## CHLRE_06g302800v5 – non-specific serine/threonine protein kinase in Chlamydomonas reinhardtii

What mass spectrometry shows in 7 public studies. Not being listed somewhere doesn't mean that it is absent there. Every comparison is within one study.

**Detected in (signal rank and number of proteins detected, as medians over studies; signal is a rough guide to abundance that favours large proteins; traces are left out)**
- cultured cells [#2500 of 6200 (4 studies, 1800 to 3600)]

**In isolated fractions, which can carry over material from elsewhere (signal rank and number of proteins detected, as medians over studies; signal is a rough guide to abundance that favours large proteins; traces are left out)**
- cilia [#240 of 1100 (1 study)]

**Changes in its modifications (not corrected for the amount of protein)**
- T304 phosphorylation (CHLRE_06g302800v5): Chlamydomonas reinhardtii cells grown photoautotrophically in TP medium (strains CC-124, CC-125 and CC-4375 IFT46::YFP) | high light for 24 h vs normal light | 2.6× lower (n=12)
- T304 phosphorylation (CHLRE_06g302800v5): Chlamydomonas reinhardtii cells | PetD ΔN vs wild type | quantified only in PetD ΔN (n=4)